RAB2B, RAB2B, member RAS onco family in Equus caballus

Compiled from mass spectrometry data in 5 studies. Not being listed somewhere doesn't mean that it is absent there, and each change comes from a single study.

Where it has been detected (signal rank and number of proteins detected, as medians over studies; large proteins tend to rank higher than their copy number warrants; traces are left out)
  sperm; rank 56 of 190 (2 studies, 25 to 86)
  superficial digital flexor tendon; rank 840 of 4600 (1 study)
  deep digital flexor tendon; rank 870 of 3900 (1 study)
  common digital extensor tendon; rank 890 of 3800 (1 study)
  articular cartilage; rank 1100 of 3000 (1 study)
  right ventricle; rank 3100 of 4600 (1 study)
  right atrium; rank 3300 of 4800 (1 study)